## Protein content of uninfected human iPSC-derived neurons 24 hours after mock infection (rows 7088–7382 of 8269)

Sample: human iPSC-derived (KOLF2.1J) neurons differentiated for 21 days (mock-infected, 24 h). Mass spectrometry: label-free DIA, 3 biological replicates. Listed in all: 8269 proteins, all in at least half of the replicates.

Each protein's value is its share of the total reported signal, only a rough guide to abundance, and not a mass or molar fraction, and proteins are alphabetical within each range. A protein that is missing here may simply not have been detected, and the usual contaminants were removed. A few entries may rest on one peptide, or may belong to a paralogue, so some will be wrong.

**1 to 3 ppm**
* ABCB9, ABC-type oligopeptide transporter ABCB9 [Q9NP78]
* ABCG4, ATP-binding cassette sub-family G member 4 [Q9H172]
* ABHD17A, Alpha/beta hydrolase domain-containing protein 17A [Q96GS6]
* ACE, Angiotensin-converting enzyme [P12821]
* ACTB, Actin, cytoplasmic 1 [P60709]
* ADNP2, Activity-dependent neuroprotector homeobox protein 2 [Q6IQ32]
* AFG1L, AFG1-like ATPase [Q8WV93]
* AKAP11, A-kinase anchor protein 11 [Q9UKA4]
* ALKBH1, Nucleic acid dioxygenase ALKBH1 [Q13686]
* ALKBH8, tRNA (carboxymethyluridine(34)-5-O)-methyltransferase ALKBH8 [Q96BT7]
* AMBRA1, Activating molecule in BECN1-regulated autophagy protein 1 [Q9C0C7]
* AMIGO3, Amphoterin-induced protein 3 [Q86WK7]
* AMOTL2, Angiomotin-like protein 2 [Q9Y2J4]
* ANKH, Mineralization regulator ANKH [Q9HCJ1]
* APPBP2, Amyloid protein-binding protein 2 [Q92624]
* ARAP1, Arf-GAP with Rho-GAP domain, ANK repeat and PH domain-containing protein 1 [Q96P48]
* ARHGAP26, Rho GTPase-activating protein 26 [Q9UNA1]
* ARHGEF10, Rho guanine nucleotide exchange factor 10 [O15013]
* ARID4B/ARID4A, AT-rich interactive domain-containing protein 4B [Q4LE39]
* ARNT2, Aryl hydrocarbon receptor nuclear translocator 2 [Q9HBZ2]
* ARRDC1, Arrestin domain-containing protein 1 [Q8N5I2]
* ATG14, Beclin 1-associated autophagy-related key regulator [Q6ZNE5]
* ATP13A3, Polyamine-transporting ATPase 13A3 [Q9H7F0]
* BALF5, DNA polymerase catalytic subunit [P03198] from Epstein-Barr virus
* BCAN, Brevican core protein [Q96GW7]
* BLTP2, Bridge-like lipid transfer protein family member 2 [Q14667]
* BRD9, Bromodomain-containing protein 9 [Q9H8M2]
* BRINP1, BMP/retinoic acid-inducible neural-specific protein 1 [O60477]
* BRINP2, BMP/retinoic acid-inducible neural-specific protein 2 [Q9C0B6]
* BRWD1, Bromodomain and WD repeat-containing protein 1 [Q9NSI6]
* BTBD10, BTB/POZ domain-containing protein 10 [Q9BSF8]
* C19orf47, Uncharacterized protein C19orf47 [Q8N9M1]
* CACUL1, CDK2-associated and cullin domain-containing protein 1 [Q86Y37]
* CARD8, Caspase recruitment domain-containing protein 8 [Q9Y2G2]
* CCDC106, Coiled-coil domain-containing protein 106 [Q9BWC9]
* CCDC184, Coiled-coil domain-containing protein 184 [Q52MB2]
* CCDC186, Coiled-coil domain-containing protein 186 [Q7Z3E2]
* CCDC97, Coiled-coil domain-containing protein 97 [Q96F63]
* CCN2, CCN family member 2 [P29279]
* CD2AP, CD2-associated protein [Q9Y5K6]
* CD36, Platelet glycoprotein 4 [P16671]
* CDK5R2, Cyclin-dependent kinase 5 activator 2 [Q13319]
* CDK5RAP1, Mitochondrial tRNA methylthiotransferase CDK5RAP1 [Q96SZ6]
* CDKN1C, Cyclin-dependent kinase inhibitor 1C [P49918]
* CENPC, Centromere protein C [Q03188]
* CEP120, Centrosomal protein of 120 kDa [Q8N960]
* CEP131, Centrosomal protein of 131 kDa [Q9UPN4]
* CHAF1B, Chromatin assembly factor 1 subunit B [Q13112]
* CHFR, E3 ubiquitin-protein ligase CHFR [Q96EP1]
* CHST12, Carbohydrate sulfotransferase 12 [Q9NRB3]
* CIBAR1, CBY1-interacting BAR domain-containing protein 1 [A1XBS5]
* CIP2A, Protein CIP2A [Q8TCG1]
* CIT, Citron Rho-interacting kinase [O14578]
* CLASRP, CLK4-associating serine/arginine rich protein [Q8N2M8]
* CLIP4, CAP-Gly domain-containing linker protein 4 [Q8N3C7]
* CLK2, Dual specificity protein kinase CLK2 [P49760]
* COA5, Cytochrome c oxidase assembly factor 5 [Q86WW8]
* COMMD1, COMM domain-containing protein 1 [Q8N668]
* COQ10B, Coenzyme Q-binding protein COQ10 homolog B, mitochondrial [Q9H8M1]
* CRB2, Protein crumbs homolog 2 [Q5IJ48]
* CRY2, Cryptochrome-2 [Q49AN0]
* CXCR4, C-X-C chemokine receptor type 4 [P61073]
* CYBA, Cytochrome b-245 light chain [P13498]
* DCAF6, DDB1- and CUL4-associated factor 6 [Q58WW2]
* DDA1, DET1- and DDB1-associated protein 1 [Q9BW61]
* DGKB, Diacylglycerol kinase beta [Q9Y6T7]
* DGKD, Diacylglycerol kinase delta [Q16760]
* DNAAF2, Protein kintoun [Q9NVR5]
* DNAJB7, DnaJ homolog subfamily B member 7 [Q7Z6W7]
* DOCK5, Dedicator of cytokinesis protein 5 [Q9H7D0]
* DUSP19, Dual specificity protein phosphatase 19 [Q8WTR2]
* DYNC2I1, Cytoplasmic dynein 2 intermediate chain 1 [Q8WVS4]
* DYNC2I2, Cytoplasmic dynein 2 intermediate chain 2 [Q96EX3]
* EGFR, Epidermal growth factor receptor [P00533]
* ELMOD1, ELMO domain-containing protein 1 [Q8N336]
* ELOVL1, Very long chain fatty acid elongase 1 [Q9BW60]
* ELP4, Elongator complex protein 4 [Q96EB1]
* ENC1, Ectoderm-neural cortex protein 1 [O14682]
* ENOX1, Ecto-NOX disulfide-thiol exchanger 1 [Q8TC92]
* EPHA8, Ephrin type-A receptor 8 [P29322]
* ESS2, Splicing factor ESS-2 homolog [Q96DF8]
* FABP7, Fatty acid-binding protein, brain [O15540]
* FAM110A, Protein FAM110A [Q9BQ89]
* FAM135A, Protein FAM135A [Q9P2D6]
* FAM168A, Protein FAM168A [Q92567]
* FAM185A, Protein FAM185A [Q8N0U4]
* FAM193A, Protein FAM193A [P78312]
* FAM20C, Extracellular serine/threonine protein kinase FAM20C [Q8IXL6]
* FAM3A, Protein FAM3A [P98173]
* FAM78B, Protein FAM78B [Q5VT40]
* FAM98C, Protein FAM98C [Q17RN3]
* FANCD2, Fanconi anemia group D2 protein [Q9BXW9]
* FARP2, FERM, ARHGEF and pleckstrin domain-containing protein 2 [O94887]
* FBXL4, F-box/LRR-repeat protein 4 [Q9UKA2]
* FGF18, Fibroblast growth factor 18 [O76093]
* FGGY, FGGY carbohydrate kinase domain-containing protein [Q96C11]
* FST, Follistatin [P19883]
* GALM, Galactose mutarotase [Q96C23]
* GALR1, Galanin receptor type 1 [P47211]
* GAS6, Growth arrest-specific protein 6 [Q14393]
* GCC1, GRIP and coiled-coil domain-containing protein 1 [Q96CN9]
* GCC2, GRIP and coiled-coil domain-containing protein 2 [Q8IWJ2]
* GCFC2, Intron Large complex component GCFC2 [P16383]
* GDF11, Growth/differentiation factor 11 [O95390]
* GEMIN2, Gem-associated protein 2 [O14893]
* GIGYF1, GRB10-interacting GYF protein 1 [O75420]
* GJC1, Gap junction gamma-1 protein [P36383]
* GPN2, GPN-loop GTPase 2 [Q9H9Y4]
* GPR180, Integral membrane protein GPR180 [Q86V85]
* GPRIN2, G protein-regulated inducer of neurite outgrowth 2 [O60269]
* GRM4, Metabotropic glutamate receptor 4 [Q14833]
* GTPBP8, GTP-binding protein 8 [Q8N3Z3]
* GXYLT1, Glucoside xylosyltransferase 1 [Q4G148]
* HACL1, 2-hydroxyacyl-CoA lyase 1 [Q9UJ83]
* HAUS2, HAUS augmin-like complex subunit 2 [Q9NVX0]
* HERC3, Probable E3 ubiquitin-protein ligase HERC3 [Q15034]
* HLA-C, HLA class I histocompatibility antigen, C alpha chain [P10321]
* HPCA, Neuron-specific calcium-binding protein hippocalcin [P84074]
* HPS3, BLOC-2 complex member HPS3 [Q969F9]
* HSPG2, Basement membrane-specific heparan sulfate proteoglycan core protein [P98160]
* ICAM1, Intercellular adhesion molecule 1 [P05362]
* IFT57, Intraflagellar transport protein 57 homolog [Q9NWB7]
* IFT74, Intraflagellar transport protein 74 homolog [Q96LB3]
* IFT80, Intraflagellar transport protein 80 homolog [Q9P2H3]
* IKBKB, Inhibitor of nuclear factor kappa-B kinase subunit beta [O14920]
* ING2, Inhibitor of growth protein 2 [Q9H160]
* INO80, Chromatin-remodeling ATPase INO80 [Q9ULG1]
* IRS2, Insulin receptor substrate 2 [Q9Y4H2]
* ITGA2, Integrin alpha-2 [P17301]
* JAK2, Tyrosine-protein kinase JAK2 [O60674]
* KAT5, Histone acetyltransferase KAT5 [Q92993]
* KAT6A, Histone acetyltransferase KAT6A [Q92794]
* KATNBL1, KATNB1-like protein 1 [Q9H079]
* KCNH7, Voltage-gated inwardly rectifying potassium channel KCNH7 [Q9NS40]
* KCNK10, Potassium channel subfamily K member 10 [P57789]
* KCNT2, Potassium channel subfamily T member 2 [Q6UVM3]
* KCT2, Keratinocyte-associated transmembrane protein 2 [Q8NC54]
* KCTD17, BTB/POZ domain-containing protein KCTD17 [Q8N5Z5]
* KDM3A, Lysine-specific demethylase 3A [Q9Y4C1]
* KIF7, Kinesin-like protein KIF7 [Q2M1P5]
* KLHDC3, Kelch domain-containing protein 3 [Q9BQ90]
* KLHL20, Kelch-like protein 20 [Q9Y2M5]
* KMT2B, Histone-lysine N-methyltransferase 2B [Q9UMN6]
* KNTC1, Kinetochore-associated protein 1 [P50748]
* LAMA1, Laminin subunit alpha-1 [P25391]
* LENG1, Leukocyte receptor cluster member 1 [Q96BZ8]
* LETM2, LETM1 domain-containing protein LETM2, mitochondrial [Q2VYF4]
* LGI4, Leucine-rich repeat LGI family member 4 [Q8N135]
* LPIN2, Phosphatidate phosphatase LPIN2 [Q92539]
* LRATD2, Protein LRATD2 [Q96KN1]
* MBD2, Methyl-CpG-binding domain protein 2 [Q9UBB5]
* MBIP, MAP3K12-binding inhibitory protein 1 [Q9NS73]
* MCC, Colorectal mutant cancer protein [P23508]
* MCL1, Induced myeloid leukemia cell differentiation protein Mcl-1 [Q07820]
* MCRS1, Microspherule protein 1 [Q96EZ8]
* MED15, Mediator of RNA polymerase II transcription subunit 15 [Q96RN5]
* MEF2A/MEF2D/MEF2C, Myocyte-specific enhancer factor 2A [Q02078]
* METTL18, Histidine protein methyltransferase 1 homolog [O95568]
* MGLL, Monoglyceride lipase [Q99685]
* MPHOSPH6, M-phase phosphoprotein 6 [Q99547]
* MTCL1, Microtubule cross-linking factor 1 [Q9Y4B5]
* MTMR8, Phosphatidylinositol-3,5-bisphosphate 3-phosphatase MTMR8 [Q96EF0]
* MYO1D/MYO1G, Unconventional myosin-Id [O94832]
* NAF1, H/ACA ribonucleoprotein complex non-core subunit NAF1 [Q96HR8]
* NATD1, Protein NATD1 [Q8N6N6]
* NCOA6, Nuclear receptor coactivator 6 [Q14686]
* NEDD4, E3 ubiquitin-protein ligase NEDD4 [P46934]
* NFYA, Nuclear transcription factor Y subunit alpha [P23511]
* NGDN, Neuroguidin [Q8NEJ9]
* NHERF1, Na(+)/H(+) exchange regulatory cofactor NHE-RF1 [O14745]
* NHLH2/NHLH1, Helix-loop-helix protein 2 [Q02577]
* NKTR, NK-tumor recognition protein [P30414]
* NQO1, NAD(P)H dehydrogenase [quinone] 1 [P15559]
* NR2C2AP, Nuclear receptor 2C2-associated protein [Q86WQ0]
* NSMAF, Protein FAN [Q92636]
* NSUN3, tRNA (cytosine(34)-C(5))-methyltransferase, mitochondrial [Q9H649]
* NTN3, Netrin-3 [O00634]
* NUCB2, Nucleobindin-2 [P80303]
* NUDT18, 8-oxo-dGDP phosphatase NUDT18 [Q6ZVK8]
* NYNRIN, Protein NYNRIN [Q9P2P1]
* ORMDL1, ORM1-like protein 1 [Q9P0S3]
* OTUD7A, OTU domain-containing protein 7A [Q8TE49]
* OTX1/OTX2, Homeobox protein OTX1 [P32242]
* PAPOLG, Poly(A) polymerase gamma [Q9BWT3]
* PAPPA, Pappalysin-1 [Q13219]
* PCDHAC2, Protocadherin alpha-C2 [Q9Y5I4]
* PCDHB10, Protocadherin beta-10 [Q9UN67]
* PCDHB7, Protocadherin beta-7 [Q9Y5E2]
* PCNT, Pericentrin [O95613]
* PDCD7, Programmed cell death protein 7 [Q8N8D1]
* PDZD7, PDZ domain-containing protein 7 [Q9H5P4]
* PHF8, Histone lysine demethylase PHF8 [Q9UPP1]
* PLEKHG3, Pleckstrin homology domain-containing family G member 3 [A1L390]
* PLEKHO2, Pleckstrin homology domain-containing family O member 2 [Q8TD55]
* POLA1, DNA polymerase alpha catalytic subunit [P09884]
* PPCDC, Phosphopantothenoylcysteine decarboxylase [Q96CD2]
* PPP2R3A/PPP2R3B, Serine/threonine-protein phosphatase 2A regulatory subunit B'' subunit alpha [Q06190]
* PPP2R3B, Serine/threonine-protein phosphatase 2A regulatory subunit B'' subunit beta [Q9Y5P8]
* PRDM11, PR domain-containing protein 11 [Q9NQV5]
* PRDM2, PR domain zinc finger protein 2 [Q13029]
* PRKD1, Serine/threonine-protein kinase D1 [Q15139]
* PUSL1, tRNA pseudouridine synthase-like 1 [Q8N0Z8]
* RCBTB2, RCC1 and BTB domain-containing protein 2 [O95199]
* REL, Proto-oncogene c-Rel [Q04864]
* RENBP, N-acylglucosamine 2-epimerase [P51606]
* REPS2, RalBP1-associated Eps domain-containing protein 2 [Q8NFH8]
* RMI2, RecQ-mediated genome instability protein 2 [Q96E14]
* RPAP2, Putative RNA polymerase II subunit B1 CTD phosphatase RPAP2 [Q8IXW5]
* RSBN1L, Lysine-specific demethylase RSBN1L [Q6PCB5]
* RSRC1, Serine/Arginine-related protein 53 [Q96IZ7]
* SCG5, Neuroendocrine protein 7B2 [P05408]
* SEMA4A, Semaphorin-4A [Q9H3S1]
* SEMA6B, Semaphorin-6B [Q9H3T3]
* SENP2, Sentrin-specific protease 2 [Q9HC62]
* SERPINF1, Pigment epithelium-derived factor [P36955]
* SF3B5, Splicing factor 3B subunit 5 [Q9BWJ5]
* SH3BP2, SH3 domain-binding protein 2 [P78314]
* SH3D19, SH3 domain-containing protein 19 [Q5HYK7]
* SH3RF3, E3 ubiquitin-protein ligase SH3RF3 [Q8TEJ3]
* SIK2, Serine/threonine-protein kinase SIK2 [Q9H0K1]
* SLC25A16, Solute carrier family 25 member 16 [P16260]
* SLC29A3, Equilibrative nucleoside transporter 3 [Q9BZD2]
* SLC39A9, Zinc transporter ZIP9 [Q9NUM3]
* SLC9A9, Sodium/hydrogen exchanger 9 [Q8IVB4]
* SMOC1, SPARC-related modular calcium-binding protein 1 [Q9H4F8]
* SNRNP35, U11/U12 small nuclear ribonucleoprotein 35 kDa protein [Q16560]
* SNTA1, Alpha-1-syntrophin [Q13424]
* SOBP, Sine oculis-binding protein homolog [A7XYQ1]
* SPIRE2, Protein spire homolog 2 [Q8WWL2]
* SPRYD3, SPRY domain-containing protein 3 [Q8NCJ5]
* ST3GAL5, Lactosylceramide alpha-2,3-sialyltransferase [Q9UNP4]
* ST6GAL1, Beta-galactoside alpha-2,6-sialyltransferase 1 [P15907]
* STEEP1, STING ER exit protein [Q9H5V9]
* STK11IP, Serine/threonine-protein kinase 11-interacting protein [Q8N1F8]
* SUZ12, Polycomb protein SUZ12 [Q15022]
* TADA1, Transcriptional adapter 1 [Q96BN2]
* TAF5, Transcription initiation factor TFIID subunit 5 [Q15542]
* TDRP, Testis development-related protein [Q86YL5]
* TENM1, Teneurin-1 [Q9UKZ4]
* TFDP1/TFDP2, Transcription factor Dp-1 [Q14186]
* TIGD1, Tigger transposable element-derived protein 1 [Q96MW7]
* TIMELESS, Protein timeless homolog [Q9UNS1]
* TIMM8A, Mitochondrial import inner membrane translocase subunit Tim8 A [O60220]
* TK1, Thymidine kinase, cytosolic [P04183]
* TLL2/BMP1, Tolloid-like protein 2 [Q9Y6L7]
* TMEM101, Transmembrane protein 101 [Q96IK0]
* TMEM129, E3 ubiquitin-protein ligase TM129 [A0AVI4]
* TMEM260, Protein O-mannosyl-transferase TMEM260 [Q9NX78]
* TMEM53, Transmembrane protein 53 [Q6P2H8]
* TMEM62, Transmembrane protein 62 [Q0P6H9]
* TMF1, TATA element modulatory factor [P82094]
* TNC, Tenascin [P24821]
* TPK1, Thiamine pyrophosphokinase 1 [Q9H3S4]
* TRAM1L1, Translocating chain-associated membrane protein 1-like 1 [Q8N609]
* TRIM37, E3 ubiquitin-protein ligase TRIM37 [O94972]
* TRIM68, E3 ubiquitin-protein ligase TRIM68 [Q6AZZ1]
* TSR3, 18S rRNA aminocarboxypropyltransferase [Q9UJK0]
* TSSC4, U5 small nuclear ribonucleoprotein TSSC4 [Q9Y5U2]
* TTC8, Tetratricopeptide repeat protein 8 [Q8TAM2]
* TUBGCP6, Gamma-tubulin complex component 6 [Q96RT7]
* TUT1, Speckle targeted PIP5K1A-regulated poly(A) polymerase [Q9H6E5]
* UBE2S, Ubiquitin-conjugating enzyme E2 S [Q16763]
* UNC80, Protein unc-80 homolog [Q8N2C7]
* USP16, Ubiquitin carboxyl-terminal hydrolase 16 [Q9Y5T5]
* USP6NL, USP6 N-terminal-like protein [Q92738]
* VASH2, Tubulinyl-Tyr carboxypeptidase 2 [Q86V25]
* VWA5B2, von Willebrand factor A domain-containing protein 5B2 [Q8N398]
* WIPI1, WD repeat domain phosphoinositide-interacting protein 1 [Q5MNZ9]
* WRN, Bifunctional 3'-5' exonuclease/ATP-dependent helicase WRN [Q14191]
* XKR8, XK-related protein 8 [Q9H6D3]
* YBX2, Y-box-binding protein 2 [Q9Y2T7]
* ZBED1, E3 SUMO-protein ligase ZBED1 [O96006]
* ZBTB33, Transcriptional regulator Kaiso [Q86T24]
* ZC3H6, Zinc finger CCCH domain-containing protein 6 [P61129]
* ZCCHC10, Zinc finger CCHC domain-containing protein 10 [Q8TBK6]
* ZCRB1, Zinc finger CCHC-type and RNA-binding motif-containing protein 1 [Q8TBF4]
* ZDHHC20, Palmitoyltransferase ZDHHC20 [Q5W0Z9]
* ZFAND5, AN1-type zinc finger protein 5 [O76080]
* ZFC3H1, Zinc finger C3H1 domain-containing protein [O60293]
* ZFP62, Zinc finger protein 62 homolog [Q8NB50]
* ZNF141/ZNF256/ZNF773/…, Zinc finger protein 141 [Q15928]
* ZNF143, Zinc finger protein 143 [P52747]
* ZNF148, Zinc finger protein 148 [Q9UQR1]
* ZNF280C, Zinc finger protein 280C [Q8ND82]
* ZNF536, Zinc finger protein 536 [O15090]
* ZNF574, Zinc finger protein 574 [Q6ZN55]
* ZNF608, Zinc finger protein 608 [Q9ULD9]
* ZNF672, Zinc finger protein 672 [Q499Z4]
* ZNF728/ZNF208/ZNF676/…, Zinc finger protein 728 [P0DKX0]
* ZNF791, Zinc finger protein 791 [Q3KP31]
* ZNF8, Zinc finger protein 8 [P17098]
* ZNF845/ZNF729/ZNF91/…, Zinc finger protein 845 [Q96IR2]
* ZNF865, Zinc finger protein 865 [P0CJ78]
* ZNHIT2, Zinc finger HIT domain-containing protein 2 [Q9UHR6]
* ZNHIT3, Zinc finger HIT domain-containing protein 3 [Q15649]